## Mus musculus Fpgt (Fucose-1-phosphate guanylyltransferase)

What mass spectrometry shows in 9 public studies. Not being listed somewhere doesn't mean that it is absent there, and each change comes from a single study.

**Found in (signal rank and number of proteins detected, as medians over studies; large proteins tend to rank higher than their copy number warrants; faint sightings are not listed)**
- large intestine; rank 2700 of 7300 (1 study)
- small intestine; rank 3200 of 5200 (1 study)
- iKras PDAC cells; rank 3300 of 5100 (1 study)
- pancreatic islets; rank 4300 of 8500 (2 studies, 3800 to 4800)
- liver; rank 3800 of 5800 (2 studies, 3400 to 4100)
- kidney; rank 3800 of 5900 (1 study)
- stomach; rank 4300 of 7100 (1 study)
- spleen; rank 4300 of 6600 (1 study)
- striatum; rank 5000 of 8800 (1 study)
- kidney glomerulus; rank 5200 of 8800 (1 study)
- brain; rank 5500 of 8400 (2 studies, 4500 to 6500)

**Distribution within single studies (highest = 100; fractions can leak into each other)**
- large intestine 100, small intestine 82, liver 63, lung 57, down to bone marrow 24

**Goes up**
- Lrrc58 siRNA A vs scramble siRNA, in primary hepatocytes isolated from mouse liver, cultured: 1.4-fold (n=5)